== Proteome of proliferating early-passage human IMR90 fetal lung fibroblasts (rows 1–566 of 8501) ==

IMR90 is a non-transformed human fibroblast line derived from fetal lung and is a standard model of replicative senescence, because normal fibroblasts stop dividing after a limited number of population doublings. These cells were taken at an early stage of serial culture, fewer than 32 cumulative population doublings, while still proliferating. Equal numbers of cells were lysed in an SDS-containing RIPA buffer, and the proteins were analysed by label-free data-independent acquisition.

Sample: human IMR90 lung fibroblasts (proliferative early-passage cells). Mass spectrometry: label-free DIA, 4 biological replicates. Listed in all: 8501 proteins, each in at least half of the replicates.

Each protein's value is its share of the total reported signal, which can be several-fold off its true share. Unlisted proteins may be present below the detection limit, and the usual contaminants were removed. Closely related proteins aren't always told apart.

rank	gene	accession	share (ppm)
1	ACTB	A0A2R8Y793	45000
2	VIM	P08670	26000
3	H2BC12L	P57053	24000
4	H4C1	P62805	20000
5	H2AX	P16104	19000
6	GAPDH	P04406	11000
7	EEF1A1	P68104	11000
8	TUBA1C	Q9BQE3	10000
9	H2AC11/H2AC12/H2AC14/…	P0C0S8	8800
10	TUBB6	Q9BUF5	8100
11	PKM	A0A8V8TNX9	7000
12	PFN1	P07737	6600
13	RPS27A	P62979	6600
14	LGALS1	P09382	6200
15	TUBB	Q5JP53	6100
16	H3C1/H3-4/H3C15	P68431	6100
17	TRAP1	Q12931	5400
18	ANXA2	P07355	5400
19	HSP90AA1	P07900	5200
20	UBA52	M0R2S1	4400
21	ENO1	P06733	4300
22	ANXA5	P08758	3900
23	YWHAE	P62258	3900
24	HSPA8	P11142	3900
25	HSP90B1	P14625	3600
26	HSPA5	P11021	3400
27	AHNAK	Q09666	3400
28	HSP90AB1	P08238	3200
29	CFL1	P23528	3100
30	RPS6	P62753	2900
31	PPIA	P62937	2900
32	LDHA	P00338	2900
33	EEF2	P13639	2800
34	MYH9	P35579	2800
35	MSN	P26038	2600
36	PRDX2	P32119	2500
37	FLNA	P21333	2500
38	NPM1	P06748	2500
39	RTN4	Q9NQC3	2300
40	ACTN4	O43707	2200
41	SLC25A6	P12236	2200
42	H1-2	P16403	2200
43	H1-5	P16401	2200
44	ARF4	P18085	2200
45	ALDOA	P04075	2100
46	HSPA9	P38646	2100
47	FLNC	Q14315	2100
48	RPL13	P26373	2100
49	CALR	P27797	2100
50	YWHAQ	P27348	2100
51	EIF4A1	P60842	2000
52	SERPINH1	P50454	2000
53	TKT	P29401	2000
54	ACTG2	P63267	2000
55	NME1	P15531	2000
56	ALDOC	P09972	2000
57	LMNA	P02545	2000
58	RPS16	P62249	1900
59	HSPB1	P04792	1900
60	TPM3	P06753	1900
61	LDHB	P07195	1900
62	TAGLN	Q01995	1900
63	PPIB	P23284	1800
64	RPS20	P60866	1800
65	CDC37	Q16543	1800
66	HNRNPK	P61978	1800
67	PRDX1	Q06830	1800
68	YWHAZ	P63104	1800
69	NDUFS7	O75251	1800
70	PRDX4	Q13162	1700
71	TUBB4A	P04350	1700
72	CD44	P16070	1700
73	TLN1	Q9Y490	1700
74	P4HB	P07237	1700
75	RPL4	P36578	1600
76	HNRNPA2B1	P22626	1600
77	ACTN1	P12814	1600
78	HNRNPA1	P09651	1500
79	CAV1	Q03135	1500
80	RAN	P62826	1500
81	HNRNPC	P07910	1500
82	RPL7	P18124	1500
83	RPS14	P62263	1500
84	TPI1	P60174	1500
85	RPL12	P30050	1500
86	RPL27A	P46776	1500
87	RPL18	Q07020	1400
88	RPL26	P61254	1400
89	UCHL1	P09936	1400
90	RPS9	P46781	1400
91	CD63	P08962	1400
92	EZR	P15311	1400
93	TUBB4B	P68371	1400
94	RPL18A	Q02543	1400
95	FSCN1	Q16658	1400
96	VPS33B	Q9H267	1400
97	CAP1	Q01518	1300
98	TXN	P10599	1300
99	RPS4X	P62701	1300
100	TAGLN2	P37802	1300
101	PREP	P48147	1300
102	RPL6	Q02878	1300
103	RPL8	P62917	1300
104	RPL11	P62913	1300
105	RPS18	P62269	1300
106	RPS2	P15880	1200
107	RPSA	P08865	1200
108	TPT1	P13693	1200
109	PRDX6	P30041	1200
110	RPS15A	P62244	1200
111	ITGB1	P05556	1200
112	ANXA1	P04083	1200
113	EIF5A	P63241	1200
114	RPS5	P46782	1200
115	RPS8	P62241	1200
116	ANXA6	P08133	1200
117	RPS7	P62081	1200
118	HNRNPD	Q14103	1200
119	EEF1G	P26641	1200
120	CORO1C	Q9ULV4	1200
121	IARS1	P41252	1200
122	RPS25	P62851	1200
123	PDIA3	A0A8I5KT88	1200
124	RPS13	P62277	1200
125	ATP5F1B	P06576	1200
126	RPS3	P23396	1100
127	RPLP0	F8VWS0	1100
128	RPL31	P62899	1100
129	GSTP1	P09211	1100
130	RPL24	P83731	1100
131	CLTC	Q00610	1100
132	RPL23A	P62750	1100
133	PGAM1	P18669	1100
134	RPL10A	P62906	1100
135	HSPD1	P10809	1100
136	RPL3	P39023	1100
137	RPLP2	P05387	1100
138	RPS11	P62280	1100
139	PLGRKT	Q9HBL7	1100
140	RPS12	P25398	1100
141	RPL35	P42766	1100
142	DDX5	P17844	1000
143	RPS26	P62854	1000
144	RPL7A	P62424	1000
145	CLIC1	O00299	1000
146	RPL5	P46777	1000
147	CANX	P27824	1000
148	RPS23	P62266	990
149	NME2P1	O60361	960
150	GSTO1	P78417	960
151	RPL15	P61313	950
152	HSPA4	P34932	950
153	RPL22	P35268	940
154	LASP1	Q14847	930
155	SH3BGRL3	Q9H299	930
156	ATP5F1A	P25705	920
157	FAU	P62861	920
158	RPS3A	P61247	920
159	CKAP4	Q07065	920
160	RPL19	P84098	900
161	RPL23	P62829	900
162	PCBP2	Q15366	900
163	EEF1B2	P24534	890
164	H2BC11	P06899	890
165	MYL9	P24844	880
166	HNRNPU	Q00839	880
167	PCBP1	Q15365	870
168	NCL	A0A7I2V3F3	870
169	MYL6B	P14649	860
170	RPL13A	P40429	860
171	PABPC1	A0A7I2YQ88	860
172	YBX1	P67809	850
173	RPL14	P50914	850
174	RPL35A	P18077	840
175	RPL34	P49207	840
176	RPS19	P39019	840
177	MYL6	P60660	830
178	CAVIN1	Q6NZI2	820
179	WDR1	O75083	810
180	HSPE1	P61604	810
181	FBL	P22087	800
182	SFPQ	P23246	800
183	RPL27	K7ELC7	800
184	PDIA6	Q15084	800
185	HNRNPL	P14866	800
186	H3BNC9	H3BNC9	800
187	PGK1	P00558	790
188	VCL	P18206	790
189	DIABLO	Q9NR28	780
190	CALU	O43852	780
191	CALD1	Q05682	780
192	SYNCRIP	O60506	780
193	EIF4A3	P38919	770
194	RPL10	F8W7C6	770
195	GANAB	Q14697	760
196	RPL29	P47914	750
197	RACK1	P63244	750
198	RPL21	P46778	750
199	DSTN	P60981	750
200	EEF1D	P29692	750
201	CAPZA1	P52907	740
202	RAB7A	P51149	720
203	BCAT1	P54687	720
204	DDX39B	Q13838	720
205	CCT8	P50990	720
206	NACA	E9PAV3	720
207	RPS10P5	Q9NQ39	720
208	PLEC	Q15149	720
209	HMGA1	P17096	710
210	MARCKS	P29966	710
211	HMGB1	P09429	710
212	RPL37A	P61513	710
213	ARPC4	P59998	700
214	RAB12	A0A3B3ITT1	700
215	RPL28	P46779	700
216	GDI2	P50395	700
217	ARHGDIA	P52565	700
218	LAMP1	P11279	700
219	SLC25A3	Q00325	690
220	LAP3	P28838	690
221	VCP	P55072	690
222	VDAC1	P21796	690
223	CCT4	P50991	690
224	PTBP1	P26599	680
225	RPS27	P42677	680
226	CAPN2	P17655	680
227	RPS24	P62847	670
228	MYL12B/MYL12A	O14950	660
229	H2AZ1/H2AZ2	P0C0S5	660
230	CNN3	Q15417	650
231	RPL17	P18621	650
232	CCT3	P49368	650
233	EHD2	Q9NZN4	650
234	ZYX	Q15942	640
235	COTL1	Q14019	640
236	VPS33A	Q96AX1	640
237	LRRC59	Q96AG4	640
238	MDH2	P40926	630
239	CCT6A	P40227	630
240	ARF5	P84085	630
241	DHX9	Q08211	620
242	SET	Q01105	610
243	RAP1A	P62834	610
244	S100A6	P06703	610
245	UBA1	P22314	610
246	PFKP	Q01813	610
247	ACTR2	P61160	600
248	RPS28	P62857	600
249	HNRNPF	P52597	600
250	ARF1	A0A8V8TNZ5	600
251	XRCC5	P13010	600
252	SYNGR2	O43760	590
253	NME2	P22392	580
254	RAB5C	P51148	580
255	HNRNPM	P52272	580
256	RPL9	P32969	580
257	SRSF7	Q16629	580
258	CROCC	Q5TZA2	580
259	RPN1	P04843	580
260	PARK7	Q99497	570
261	RPL32	P62910	570
262	HNRNPA3	P51991	570
263	VDAC2	P45880	570
264	HNRNPAB	Q99729	570
265	SEPTIN9	Q9UHD8	570
266	TCP1	P17987	560
267	POLR2B	P30876	560
268	RAC2	B1AH77	560
269	CSRP1	P21291	560
270	HNRNPH1	P31943	550
271	G6PD	P11413	550
272	TPM4	P67936	540
273	CCT7	Q99832	540
274	GPI	P06744	530
275	PSMD13	Q9UNM6	530
276	PLS3	P13797	530
277	TPM2	P07951	530
278	EIF5	P55010	530
279	SAR1A	Q9NR31	530
280	LRBA	A0A494C1L5	530
281	PDIA4	P13667	530
282	RAB1A	P62820	520
283	AKR1B1	P15121	520
284	H2AC21	Q8IUE6	520
285	SMARCAL1	Q9NZC9	520
286	ACTR3	P61158	520
287	PABPC4	Q13310	520
288	LAMP2	P13473	520
289	ABCF1	Q5STZ8	520
290	ARPC2	O15144	520
291	PCNA	P12004	520
292	TOLLIP	Q9H0E2	520
293	FN1	P02751	520
294	S100A11	P31949	520
295	THY1	P04216	510
296	TMED10	P49755	510
297	FAT3	Q8TDW7	510
298	PGD	P52209	510
299	XRCC6	P12956	510
300	PTMA	P06454	500
301	CS	O75390	500
302	COL6A3	P12111	500
303	NONO	Q15233	500
304	TXNDC5	Q8NBS9	500
305	SRSF3	P84103	500
306	RPL38	P63173	500
307	CCT2	P78371	500
308	ILF2	Q12905	500
309	GNAS	Q5JWF2	490
310	RAB8A	P61006	490
311	DDOST	P39656	490
312	PSMA1	P25786	490
313	DPYSL2	Q16555	490
314	RAB6A	P20340	490
315	CSE1L	P55060	490
316	TALDO1	P37837	480
317	RHOA	P61586	480
318	ACLY	P53396	480
319	PHB2	Q99623	480
320	TPBG	Q13641	480
321	TAF15	Q92804	480
322	YWHAB	P31946	480
323	KPNB1	Q14974	480
324	COL1A1	P02452	470
325	RPL36	Q9Y3U8	470
326	SRSF2	Q01130	470
327	SNRPB	P14678	470
328	SRSF6	Q13247	470
329	SEC61A1	C9JXC6	470
330	DDX3X	O00571	470
331	CDC42	P60953	470
332	CYB5R3	P00387	470
333	LGALS3	P17931	460
334	MYADM	Q96S97	460
335	RPL30	P62888	460
336	SOD1	P00441	460
337	HNRNPR	O43390	460
338	PSMD1	Q99460	460
339	PRKCSH	P14314	450
340	ALDH16A1	Q8IZ83	450
341	PRPF8	Q6P2Q9	450
342	EIF3E	P60228	450
343	TRA2B	P62995	450
344	MDH1	P40925	450
345	CDC42BPB	Q9Y5S2	440
346	SURF4	O15260	440
347	DNAJC9	Q8WXX5	440
348	SEPTIN7	Q16181	440
349	SEPTIN2	Q15019	440
350	POLD1	P28340	440
351	NAP1L4	Q99733	440
352	SND1	Q7KZF4	440
353	VAT1	Q99536	430
354	SERBP1	Q8NC51	430
355	KRT18	P05783	430
356	UBE2N	P61088	430
357	CNN2	Q99439	430
358	DYNLL1	P63167	430
359	GLS	O94925	430
360	YWHAG	P61981	430
361	RNH1	P13489	420
362	PSMA6	P60900	420
363	FKBP1A	P62942	420
364	SCP2	P22307	420
365	ITGB3	P05106	410
366	ARPC5	O15511	410
367	STMN1	P16949	410
368	IQGAP1	P46940	410
369	MAP4	A0A804HKE7	410
370	RPL36AL	Q969Q0	410
371	STIP1	P31948	410
372	MYDGF	Q969H8	410
373	SUGT1	Q9Y2Z0	410
374	CAPZB	P47756	410
375	GSN	P06396	410
376	MVP	Q14764	410
377	HSPA1A/HSPA1B	P0DMV8	410
378	FKBP10	Q96AY3	400
379	NT5E	P21589	400
380	RPS10-NUDT3	A0A1W2PQS6	400
381	PSMA7	O14818	400
382	RAB3D	O95716	400
383	G3BP1	Q13283	400
384	PPP2R1A	P30153	400
385	TXNRD1	Q16881	400
386	RPS15	K7EM56	400
387	MT-CO2	P00403	390
388	PHB1	P35232	390
389	FUS	P35637	390
390	RAB11B	Q15907	390
391	COL6A1	P12109	390
392	BTF3	P20290	390
393	ILF3	Q12906	390
394	A0A1W2PNV4	A0A1W2PNV4	390
395	SRSF1	Q07955	390
396	YBX3	P16989	390
397	ARPC3	O15145	380
398	UNC45A	Q9H3U1	380
399	HPS6	Q86YV9	380
400	MGST1	P10620	380
401	MAP1LC3A	Q9H492	380
402	SNRPD3	P62318	380
403	RDX	P35241	380
404	PLCB3	Q01970	380
405	ERP29	P30040	370
406	USP10	Q14694	370
407	HSPH1	Q92598	370
408	COPB2	P35606	370
409	HSPB6	O14558	370
410	SNRPGP15/SNRPG	A8MWD9	370
411	ITGA2	P17301	370
412	FASN	P49327	370
413	DBN1	Q16643	360
414	PRDX3	P30048	360
415	RAB1B	Q9H0U4	360
416	CALM1/CALM2/CALM3	P0DP23	360
417	IGF2BP3	O00425	360
418	INF2	Q27J81	360
419	SLC25A5	P05141	360
420	CTTN	Q14247	360
421	RPL39/RPL39P5	P62891	360
422	COPA	P53621	360
423	PSMD2	Q13200	360
424	CD151	P48509	350
425	RPN2	P04844	350
426	MTHFD1	P11586	350
427	IPO5	O00410	350
428	KRT19	P08727	350
429	CLIC4	Q9Y696	350
430	HSPA1L	P34931	350
431	CD59	P13987	350
432	PSMB2	P49721	350
433	SNRPE	P62304	350
434	RBBP7	Q16576	340
435	ANKFY1	Q9P2R3	340
436	SEC23A	Q15436	340
437	PRKDC	P78527	340
438	NAP1L1	P55209	340
439	ACAP2	Q15057	340
440	OAT	P04181	340
441	ESYT1	Q9BSJ8	340
442	DYNC1H1	Q14204	340
443	AARSD1	Q9BTE6	340
444	EHD1	Q9H4M9	340
445	PEBP1	P30086	340
446	ATP2B4	P23634	340
447	GARS1	P41250	340
448	STT3A	P46977	340
449	RAB13	P51153	340
450	CCT5	P48643	340
451	MYOF	Q9NZM1	340
452	PSMC1	P62191	340
453	RAC1	P63000	340
454	MAP1B	P46821	330
455	PSMB4	P28070	330
456	TOP1	P11387	330
457	KHDRBS1	Q07666	330
458	DPYSL3	Q14195	330
459	UBE2V2	Q15819	330
460	GOT2	P00505	330
461	TUBAL3	A6NHL2	330
462	COPB1	P53618	330
463	COPG1	Q9Y678	330
464	PLIN3	O60664	330
465	SNRPD2	P62316	330
466	GSPT1	P15170	320
467	PA2G4	Q9UQ80	320
468	FDPS	P14324	320
469	TFRC	P02786	320
470	TRIM28	Q13263	320
471	EIF4H	Q15056	320
472	PEDS1-UBE2V1	I3L0A0	320
473	RAB2A	P61019	320
474	GABARAPL2	P60520	320
475	ALYREF	E9PB61	320
476	U2AF2	P26368	320
477	SEC22B	O75396	320
478	CLIP1	P30622	320
479	THBS1	P07996	310
480	MAT2A	P31153	310
481	AHCY	P23526	310
482	PSMA4	P25789	310
483	RBM3	P98179	310
484	KDELR2	P33947	310
485	LMNB1	P20700	310
486	APMAP	Q9HDC9	310
487	YWHAH	Q04917	310
488	UBE2D3	P61077	310
489	GNB4	Q9HAV0	310
490	CTSD	P07339	310
491	PPP1CA	P62136	310
492	SSR4	P51571	300
493	MAP1A	E9PGC8	300
494	CAPNS1	P04632	300
495	ANP32B	Q92688	300
496	ELAVL1	Q15717	300
497	COL6A2	P12110	300
498	USP5	P45974	300
499	MATR3	A8MXP9	300
500	FABP5	Q01469	300
501	C1QBP	Q07021	300
502	HDLBP	A0A024R4E5	300
503	TUBB2A	Q13885	300
504	UGDH	O60701	300
505	COX4I1	P13073	300
506	MAP4K5	Q9Y4K4	300
507	PSMA3	P25788	300
508	ARCN1	P48444	290
509	SNRPD1	P62314	290
510	EIF3B	P55884	290
511	SUMO3	P55854	290
512	CLIP2	Q9UDT6	290
513	ACTA1	P68133	290
514	PSMC2	P35998	290
515	PFN2	P35080	290
516	EIF3F	O00303	290
517	ECPAS	Q5VYK3	290
518	KPNA2	P52292	280
519	NUTF2	P61970	280
520	PIGG	Q5H8A4	280
521	SEPTIN11	Q9NVA2	280
522	TPM1	P09493	280
523	ACTR1A	P61163	280
524	VAPA	Q9P0L0	280
525	RALB	P11234	280
526	AFG2B	Q9BVQ7	270
527	CBX3	Q13185	270
528	MIF	P14174	270
529	ST13	P50502	270
530	AHNAK2	Q8IVF2	270
531	RAB2B	Q8WUD1	270
532	MYO1C	O00159	270
533	FLNB	O75369	270
534	PPP2CB	P62714	270
535	ATP5PO	P48047	270
536	PSMB6	P28072	270
537	SETD3	Q86TU7	270
538	PSMD7	P51665	270
539	EIF4G1	Q04637	270
540	RALY	Q9UKM9	270
541	HYOU1	Q9Y4L1	270
542	PSMB5	P28074	270
543	IDH1	O75874	270
544	KHSRP	Q92945	270
545	AP2B1	P63010	270
546	DCTN1	Q14203	260
547	EFTUD2	Q15029	260
548	PDLIM1	O00151	260
549	PDLIM7	Q9NR12	260
550	PRDX5	P30044	260
551	UBE2L3	P68036	260
552	RBMX	P38159	260
553	S100A10	P60903	260
554	SLC38A2	Q96QD8	260
555	RBM39	Q14498	260
556	RPS21	P63220	260
557	LIMS1	P48059	260
558	MTCL1	A0A8Q3WKN6	260
559	SF3B3	Q15393	260
560	HSP90AB4P	Q58FF6	260
561	RRBP1	Q9P2E9	260
562	ATP1A1	P05023	260
563	TPR	P12270	260
564	COL1A2	P08123	250
565	DDX1	Q92499	250
566	MARK2	E9PC69	250

The most abundant proteins are cytoskeletal (beta-actin, vimentin, several tubulins, profilin-1, cofilin-1), alongside glycolytic enzymes such as GAPDH, pyruvate kinase and alpha-enolase and chaperones of the HSP70 and HSP90 families. High vimentin suits a mesenchymal cell. The strongly denaturing whole-cell lysis also recovers chromatin, so core histones rank near the top.